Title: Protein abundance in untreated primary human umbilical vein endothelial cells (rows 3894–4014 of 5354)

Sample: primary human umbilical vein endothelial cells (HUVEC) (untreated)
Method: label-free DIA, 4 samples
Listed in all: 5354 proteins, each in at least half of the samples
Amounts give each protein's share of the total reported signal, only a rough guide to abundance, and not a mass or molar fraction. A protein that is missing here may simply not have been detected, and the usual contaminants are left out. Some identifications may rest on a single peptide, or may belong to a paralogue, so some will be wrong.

{"rank": 3894, "gene": "MED23", "accession": "Q9ULK4", "name": "Mediator of RNA polymerase II transcription subunit 23", "abundance (ppm)": 23}
{"rank": 3895, "gene": "MORC3", "accession": "Q14149", "name": "MORC family CW-type zinc finger protein 3", "abundance (ppm)": 23}
{"rank": 3896, "gene": "AKT1", "accession": "P31749", "name": "RAC-alpha serine/threonine-protein kinase", "abundance (ppm)": 23}
{"rank": 3897, "gene": "ANAPC5", "accession": "Q9UJX4", "name": "Anaphase-promoting complex subunit 5", "abundance (ppm)": 23}
{"rank": 3898, "gene": "IFI35", "accession": "P80217", "name": "Interferon-induced 35 kDa protein", "abundance (ppm)": 23}
{"rank": 3899, "gene": "UTP20", "accession": "O75691", "name": "Small subunit processome component 20 homolog", "abundance (ppm)": 23}
{"rank": 3900, "gene": "CMC2", "accession": "Q9NRP2", "name": "COX assembly mitochondrial protein 2 homolog", "abundance (ppm)": 23}
{"rank": 3901, "gene": "DPY19L1", "accession": "Q2PZI1", "name": "Protein C-mannosyl-transferase DPY19L1", "abundance (ppm)": 23}
{"rank": 3902, "gene": "PPP1R10", "accession": "Q96QC0", "name": "Serine/threonine-protein phosphatase 1 regulatory subunit 10", "abundance (ppm)": 23}
{"rank": 3903, "gene": "MAP2K3", "accession": "P46734", "name": "Dual specificity mitogen-activated protein kinase kinase 3", "abundance (ppm)": 23}
{"rank": 3904, "gene": "NOTCH1", "accession": "P46531", "name": "Neurogenic locus notch homolog protein 1", "abundance (ppm)": 23}
{"rank": 3905, "gene": "CHURC1", "accession": "Q8WUH1", "name": "Protein Churchill", "abundance (ppm)": 23}
{"rank": 3906, "gene": "NTAN1", "accession": "Q96AB6", "name": "Protein N-terminal asparagine amidohydrolase", "abundance (ppm)": 23}
{"rank": 3907, "gene": "MFGE8", "accession": "Q08431", "name": "Lactadherin", "abundance (ppm)": 23}
{"rank": 3908, "gene": "HINT2", "accession": "Q9BX68", "name": "Adenosine 5'-monophosphoramidase HINT2", "abundance (ppm)": 23}
{"rank": 3909, "gene": "RASA1", "accession": "P20936", "name": "Ras GTPase-activating protein 1", "abundance (ppm)": 23}
{"rank": 3910, "gene": "NBN", "accession": "O60934", "name": "Nibrin", "abundance (ppm)": 23}
{"rank": 3911, "gene": "PITHD1", "accession": "Q9GZP4", "name": "PITH domain-containing protein 1", "abundance (ppm)": 23}
{"rank": 3912, "gene": "FLI1", "accession": "Q01543", "name": "Friend leukemia integration 1 transcription factor", "abundance (ppm)": 23}
{"rank": 3913, "gene": "TACO1", "accession": "Q9BSH4", "name": "Translational activator of cytochrome c oxidase 1", "abundance (ppm)": 23}
{"rank": 3914, "gene": "ITPRIP", "accession": "Q8IWB1", "name": "Inositol 1,4,5-trisphosphate receptor-interacting protein", "abundance (ppm)": 23}
{"rank": 3915, "gene": "ARFGAP3", "accession": "Q9NP61", "name": "ADP-ribosylation factor GTPase-activating protein 3", "abundance (ppm)": 23}
{"rank": 3916, "gene": "IRAK1", "accession": "P51617", "name": "Interleukin-1 receptor-associated kinase 1", "abundance (ppm)": 23}
{"rank": 3917, "gene": "POGLUT2", "accession": "Q6UW63", "name": "Protein O-glucosyltransferase 2", "abundance (ppm)": 23}
{"rank": 3918, "gene": "TMBIM6", "accession": "P55061", "name": "Bax inhibitor 1", "abundance (ppm)": 23}
{"rank": 3919, "gene": "SLC43A3", "accession": "Q8NBI5", "name": "Equilibrative nucleobase transporter 1", "abundance (ppm)": 23}
{"rank": 3920, "gene": "CNOT7", "accession": "Q9UIV1", "name": "CCR4-NOT transcription complex subunit 7", "abundance (ppm)": 23}
{"rank": 3921, "gene": "MAPKAPK2", "accession": "P49137", "name": "MAP kinase-activated protein kinase 2", "abundance (ppm)": 23}
{"rank": 3922, "gene": "TMEM87B", "accession": "Q96K49", "name": "Transmembrane protein 87B", "abundance (ppm)": 23}
{"rank": 3923, "gene": "RAB9A", "accession": "P51151", "name": "Ras-related protein Rab-9A", "abundance (ppm)": 23}
{"rank": 3924, "gene": "AHCTF1", "accession": "Q8WYP5", "name": "Protein ELYS", "abundance (ppm)": 23}
{"rank": 3925, "gene": "AAGAB", "accession": "Q6PD74", "name": "Alpha- and gamma-adaptin-binding protein p34", "abundance (ppm)": 23}
{"rank": 3926, "gene": "EP300", "accession": "Q09472", "name": "Histone acetyltransferase p300", "abundance (ppm)": 23}
{"rank": 3927, "gene": "ABHD12", "accession": "Q8N2K0", "name": "Lysophosphatidylserine lipase ABHD12", "abundance (ppm)": 22}
{"rank": 3928, "gene": "UBE3A", "accession": "Q05086", "name": "Ubiquitin-protein ligase E3A", "abundance (ppm)": 22}
{"rank": 3929, "gene": "CIAO1", "accession": "O76071", "name": "Probable cytosolic iron-sulfur protein assembly protein CIAO1", "abundance (ppm)": 22}
{"rank": 3930, "gene": "ZC3H11A", "accession": "O75152", "name": "Zinc finger CCCH domain-containing protein 11A", "abundance (ppm)": 22}
{"rank": 3931, "gene": "ABRAXAS2", "accession": "Q15018", "name": "BRISC complex subunit Abraxas 2", "abundance (ppm)": 22}
{"rank": 3932, "gene": "NDUFB7", "accession": "P17568", "name": "NADH dehydrogenase [ubiquinone] 1 beta subcomplex subunit 7", "abundance (ppm)": 22}
{"rank": 3933, "gene": "EHMT2", "accession": "Q96KQ7", "name": "Histone-lysine N-methyltransferase EHMT2", "abundance (ppm)": 22}
{"rank": 3934, "gene": "DNASE1L1", "accession": "P49184", "name": "Deoxyribonuclease-1-like 1", "abundance (ppm)": 22}
{"rank": 3935, "gene": "COMMD9", "accession": "Q9P000", "name": "COMM domain-containing protein 9", "abundance (ppm)": 22}
{"rank": 3936, "gene": "BAG5", "accession": "Q9UL15", "name": "BAG family molecular chaperone regulator 5", "abundance (ppm)": 22}
{"rank": 3937, "gene": "CLCN1", "accession": "P35523", "name": "Chloride channel protein 1", "abundance (ppm)": 22}
{"rank": 3938, "gene": "RAB31", "accession": "Q13636", "name": "Ras-related protein Rab-31", "abundance (ppm)": 22}
{"rank": 3939, "gene": "IRF6", "accession": "O14896", "name": "Interferon regulatory factor 6", "abundance (ppm)": 22}
{"rank": 3940, "gene": "SGSH", "accession": "P51688", "name": "N-sulphoglucosamine sulphohydrolase", "abundance (ppm)": 22}
{"rank": 3941, "gene": "NSA2", "accession": "O95478", "name": "Ribosome biogenesis protein NSA2 homolog", "abundance (ppm)": 22}
{"rank": 3942, "gene": "COG6", "accession": "Q9Y2V7", "name": "Conserved oligomeric Golgi complex subunit 6", "abundance (ppm)": 22}
{"rank": 3943, "gene": "HYAL2", "accession": "Q12891", "name": "Hyaluronidase-2", "abundance (ppm)": 22}
{"rank": 3944, "gene": "CTDSPL2", "accession": "Q05D32", "name": "CTD small phosphatase-like protein 2", "abundance (ppm)": 22}
{"rank": 3945, "gene": "UBP1", "accession": "Q9NZI7", "name": "Upstream-binding protein 1", "abundance (ppm)": 22}
{"rank": 3946, "gene": "RIPOR1", "accession": "Q6ZS17", "name": "Rho family-interacting cell polarization regulator 1", "abundance (ppm)": 22}
{"rank": 3947, "gene": "SLFN5", "accession": "Q08AF3", "name": "Schlafen family member 5", "abundance (ppm)": 22}
{"rank": 3948, "gene": "RABIF", "accession": "P47224", "name": "Guanine nucleotide exchange factor MSS4", "abundance (ppm)": 22}
{"rank": 3949, "gene": "CTU2", "accession": "Q2VPK5", "name": "Cytoplasmic tRNA 2-thiolation protein 2", "abundance (ppm)": 22}
{"rank": 3950, "gene": "RGS3", "accession": "P49796", "name": "Regulator of G-protein signaling 3", "abundance (ppm)": 22}
{"rank": 3951, "gene": "TSPAN9", "accession": "O75954", "name": "Tetraspanin-9", "abundance (ppm)": 22}
{"rank": 3952, "gene": "DCAKD", "accession": "Q8WVC6", "name": "Dephospho-CoA kinase domain-containing protein", "abundance (ppm)": 22}
{"rank": 3953, "gene": "TTC7B", "accession": "Q86TV6", "name": "Tetratricopeptide repeat protein 7B", "abundance (ppm)": 22}
{"rank": 3954, "gene": "ERMP1", "accession": "Q7Z2K6", "name": "Endoplasmic reticulum metallopeptidase 1", "abundance (ppm)": 22}
{"rank": 3955, "gene": "FAM43A", "accession": "Q8N2R8", "name": "Protein FAM43A", "abundance (ppm)": 22}
{"rank": 3956, "gene": "POLR2I", "accession": "P36954", "name": "DNA-directed RNA polymerase II subunit RPB9", "abundance (ppm)": 22}
{"rank": 3957, "gene": "PEX14", "accession": "O75381", "name": "Peroxisomal membrane protein PEX14", "abundance (ppm)": 22}
{"rank": 3958, "gene": "POMK", "accession": "Q9H5K3", "name": "Protein O-mannose kinase", "abundance (ppm)": 22}
{"rank": 3959, "gene": "ARMC10", "accession": "Q8N2F6", "name": "Armadillo repeat-containing protein 10", "abundance (ppm)": 22}
{"rank": 3960, "gene": "BCKDHA", "accession": "P12694", "name": "2-oxoisovalerate dehydrogenase subunit alpha, mitochondrial", "abundance (ppm)": 22}
{"rank": 3961, "gene": "TRIM26", "accession": "Q12899", "name": "Tripartite motif-containing protein 26", "abundance (ppm)": 22}
{"rank": 3962, "gene": "MECP2", "accession": "P51608", "name": "Methyl-CpG-binding protein 2", "abundance (ppm)": 22}
{"rank": 3963, "gene": "DPCD", "accession": "Q9BVM2", "name": "Protein DPCD", "abundance (ppm)": 22}
{"rank": 3964, "gene": "GINS1", "accession": "Q14691", "name": "DNA replication complex GINS protein PSF1", "abundance (ppm)": 22}
{"rank": 3965, "gene": "MPC2", "accession": "O95563", "name": "Mitochondrial pyruvate carrier 2", "abundance (ppm)": 22}
{"rank": 3966, "gene": "PRKCA", "accession": "P17252", "name": "Protein kinase C alpha type", "abundance (ppm)": 22}
{"rank": 3967, "gene": "RHOT1", "accession": "Q8IXI2", "name": "Mitochondrial Rho GTPase 1", "abundance (ppm)": 22}
{"rank": 3968, "gene": "TOMM7", "accession": "Q9P0U1", "name": "Mitochondrial import receptor subunit TOM7 homolog", "abundance (ppm)": 22}
{"rank": 3969, "gene": "CANT1", "accession": "Q8WVQ1", "name": "Soluble calcium-activated nucleotidase 1", "abundance (ppm)": 22}
{"rank": 3970, "gene": "KDELR2", "accession": "P33947", "name": "ER lumen protein-retaining receptor 2", "abundance (ppm)": 22}
{"rank": 3971, "gene": "RAB4B", "accession": "P61018", "name": "Ras-related protein Rab-4B", "abundance (ppm)": 22}
{"rank": 3972, "gene": "MCC", "accession": "P23508", "name": "Colorectal mutant cancer protein", "abundance (ppm)": 22}
{"rank": 3973, "gene": "TMED3", "accession": "Q9Y3Q3", "name": "Transmembrane emp24 domain-containing protein 3", "abundance (ppm)": 22}
{"rank": 3974, "gene": "OAS3", "accession": "Q9Y6K5", "name": "2'-5'-oligoadenylate synthase 3", "abundance (ppm)": 22}
{"rank": 3975, "gene": "CHCHD4", "accession": "Q8N4Q1", "name": "Mitochondrial intermembrane space import and assembly protein 40", "abundance (ppm)": 22}
{"rank": 3976, "gene": "NOL4L", "accession": "Q96MY1", "name": "Nucleolar protein 4-like", "abundance (ppm)": 22}
{"rank": 3977, "gene": "PNO1", "accession": "Q9NRX1", "name": "RNA-binding protein PNO1", "abundance (ppm)": 22}
{"rank": 3978, "gene": "NDUFA6", "accession": "P56556", "name": "NADH dehydrogenase [ubiquinone] 1 alpha subcomplex subunit 6", "abundance (ppm)": 22}
{"rank": 3979, "gene": "NKD1", "accession": "Q969G9", "name": "Protein naked cuticle homolog 1", "abundance (ppm)": 22}
{"rank": 3980, "gene": "POLR2M", "accession": "Q6EEV4", "name": "DNA-directed RNA polymerase II subunit GRINL1A, isoforms 4/5", "abundance (ppm)": 22}
{"rank": 3981, "gene": "PPT2", "accession": "Q9UMR5", "name": "Lysosomal thioesterase PPT2", "abundance (ppm)": 22}
{"rank": 3982, "gene": "SCARF1", "accession": "Q14162", "name": "Scavenger receptor class F member 1", "abundance (ppm)": 21}
{"rank": 3983, "gene": "TMT1A", "accession": "Q9H8H3", "name": "Thiol S-methyltransferase TMT1A", "abundance (ppm)": 21}
{"rank": 3984, "gene": "PPP1R13L", "accession": "Q8WUF5", "name": "RelA-associated inhibitor", "abundance (ppm)": 21}
{"rank": 3985, "gene": "CHMP7", "accession": "Q8WUX9", "name": "Charged multivesicular body protein 7", "abundance (ppm)": 21}
{"rank": 3986, "gene": "RANBP9", "accession": "Q96S59", "name": "Ran-binding protein 9", "abundance (ppm)": 21}
{"rank": 3987, "gene": "IFIT3", "accession": "O14879", "name": "Interferon-induced protein with tetratricopeptide repeats 3", "abundance (ppm)": 21}
{"rank": 3988, "gene": "CNOT2", "accession": "Q9NZN8", "name": "CCR4-NOT transcription complex subunit 2", "abundance (ppm)": 21}
{"rank": 3989, "gene": "VPS53", "accession": "Q5VIR6", "name": "Vacuolar protein sorting-associated protein 53 homolog", "abundance (ppm)": 21}
{"rank": 3990, "gene": "PCYOX1L", "accession": "Q8NBM8", "name": "Prenylcysteine oxidase 1-like", "abundance (ppm)": 21}
{"rank": 3991, "gene": "PAIP2", "accession": "Q9BPZ3", "name": "Polyadenylate-binding protein-interacting protein 2", "abundance (ppm)": 21}
{"rank": 3992, "gene": "GASK1B", "accession": "Q6UWH4", "name": "Golgi-associated kinase 1B", "abundance (ppm)": 21}
{"rank": 3993, "gene": "CNOT9", "accession": "Q92600", "name": "CCR4-NOT transcription complex subunit 9", "abundance (ppm)": 21}
{"rank": 3994, "gene": "CKS1B", "accession": "P61024", "name": "Cyclin-dependent kinases regulatory subunit 1", "abundance (ppm)": 21}
{"rank": 3995, "gene": "MAN1A1", "accession": "P33908", "name": "Mannosyl-oligosaccharide 1,2-alpha-mannosidase IA", "abundance (ppm)": 21}
{"rank": 3996, "gene": "PRKCH", "accession": "P24723", "name": "Protein kinase C eta type", "abundance (ppm)": 21}
{"rank": 3997, "gene": "STX3", "accession": "Q13277", "name": "Syntaxin-3", "abundance (ppm)": 21}
{"rank": 3998, "gene": "GRB10", "accession": "Q13322", "name": "Growth factor receptor-bound protein 10", "abundance (ppm)": 21}
{"rank": 3999, "gene": "GSK3A", "accession": "P49840", "name": "Glycogen synthase kinase-3 alpha", "abundance (ppm)": 21}
{"rank": 4000, "gene": "ELP3", "accession": "Q9H9T3", "name": "Elongator complex protein 3", "abundance (ppm)": 21}
{"rank": 4001, "gene": "ERAL1", "accession": "O75616", "name": "GTPase Era, mitochondrial", "abundance (ppm)": 21}
{"rank": 4002, "gene": "HERC4", "accession": "Q5GLZ8", "name": "Probable E3 ubiquitin-protein ligase HERC4", "abundance (ppm)": 21}
{"rank": 4003, "gene": "CDC123", "accession": "O75794", "name": "Translation initiation factor eIF2 assembly protein", "abundance (ppm)": 21}
{"rank": 4004, "gene": "DPP4", "accession": "P27487", "name": "Dipeptidyl peptidase 4", "abundance (ppm)": 21}
{"rank": 4005, "gene": "KLHL14", "accession": "Q9P2G3", "name": "Kelch-like protein 14", "abundance (ppm)": 21}
{"rank": 4006, "gene": "MRC2", "accession": "Q9UBG0", "name": "C-type mannose receptor 2", "abundance (ppm)": 21}
{"rank": 4007, "gene": "SIL1", "accession": "Q9H173", "name": "Nucleotide exchange factor SIL1", "abundance (ppm)": 21}
{"rank": 4008, "gene": "RBPMS", "accession": "Q93062", "name": "RNA-binding protein with multiple splicing", "abundance (ppm)": 21}
{"rank": 4009, "gene": "EPN1", "accession": "Q9Y6I3", "name": "Epsin-1", "abundance (ppm)": 21}
{"rank": 4010, "gene": "UBE3C", "accession": "Q15386", "name": "Ubiquitin-protein ligase E3C", "abundance (ppm)": 21}
{"rank": 4011, "gene": "CKAP2", "accession": "Q8WWK9", "name": "Cytoskeleton-associated protein 2", "abundance (ppm)": 21}
{"rank": 4012, "gene": "SCRN2", "accession": "Q96FV2", "name": "Secernin-2", "abundance (ppm)": 21}
{"rank": 4013, "gene": "CUSTOS", "accession": "Q96C57", "name": "Protein CUSTOS", "abundance (ppm)": 21}
{"rank": 4014, "gene": "SLC2A3", "accession": "P11169", "name": "Solute carrier family 2, facilitated glucose transporter member 3", "abundance (ppm)": 21}